== Matn3 Matrilin 3 in Rattus norvegicus ==

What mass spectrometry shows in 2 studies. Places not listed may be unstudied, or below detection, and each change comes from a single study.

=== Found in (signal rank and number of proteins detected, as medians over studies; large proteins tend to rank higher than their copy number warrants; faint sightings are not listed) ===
RCS cells | rank 600 of 3400 (1 study)

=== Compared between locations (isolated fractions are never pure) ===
defect callus with scaffold vs contralateral bone, non-diabetic rats, 21 days — femoral bone tissue of rats — 1.6x lower (n=4)
defect callus with scaffold vs contralateral bone, diabetic rats, 21 days — femoral bone tissue of rats — 1.6x lower (n=4)